# Proteins co-purifying with endogenously tagged ADNP2 in Adnp-knockout mouse embryonic stem cells

ADNP2 is a zinc-finger and homeodomain protein, a paralog of ADNP, that forms a ChAHP-like complex (ChAHP2) with the chromatin remodeler CHD4 and HP1β and helps silence endogenous retroviruses and LINE elements. Mouse embryonic stem cells carrying a C-terminal Avi-3xFLAG tag on endogenous ADNP2, with Adnp knocked out, were used for streptavidin affinity purification; the Avi tag is biotinylated by BirA expressed from the Rosa26 locus. The parental untagged cells served as the negative control. The comparison asks which proteins copurify with ADNP2 when ADNP is absent.

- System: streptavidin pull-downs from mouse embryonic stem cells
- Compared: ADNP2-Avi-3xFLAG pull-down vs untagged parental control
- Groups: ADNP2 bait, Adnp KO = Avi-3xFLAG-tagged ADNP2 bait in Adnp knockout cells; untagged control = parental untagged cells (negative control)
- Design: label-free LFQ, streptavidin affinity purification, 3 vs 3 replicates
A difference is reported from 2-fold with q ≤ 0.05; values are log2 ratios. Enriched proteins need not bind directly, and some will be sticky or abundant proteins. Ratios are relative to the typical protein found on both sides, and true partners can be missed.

Of 228 proteins tested, 12 were enriched.

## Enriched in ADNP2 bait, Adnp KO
Gene,Protein,Log2 fold change,Consistent replicates
Hist2h2aa1/H2ac20,Histone H2A type 2-A,+3.3,3/3
Ssrp1,FACT complex subunit SSRP1,+1.6,2/2
Cwc22,Pre-mRNA-splicing factor CWC22 homolog,+1.4,3/3
Hist1h2bp/H2bc3/H2bc7/…,Histone H2B type 1-P,+1.3,3/3
Polr1d,Polymerase (RNA) I polypeptide D,+1.3,3/3
Nudt21,Cleavage and polyadenylation specificity factor subunit 5,+1.2,3/3
Poldip3,Polymerase delta-interacting protein 3,+1.1,3/3
H2az1/H2az2,Histone H2A.Z,+1.1,3/3
H2ax,Histone H2AX,+1.1,3/3

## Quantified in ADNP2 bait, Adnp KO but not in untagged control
Symbol,Protein name,Replicates detected
Chd4,Chromodomain-helicase-DNA-binding protein 4,3/3
Adnp2,Activity-dependent neuroprotector homeobox protein 2,3/3
Thoc1,THO complex subunit 1,3/3

CHD4 and ADNP2 itself were detected only in the tagged pull-downs, as expected for the ChAHP2 complex. Several histones (histone H2A type 2-A at about 10-fold, H2A.Z, H2AX, H2B) and the FACT subunit SSRP1 point to co-purification of chromatin. RNA-processing proteins are frequent nonspecific binders in such purifications, and the tagged line is a separately derived edited clone compared against the parental cells.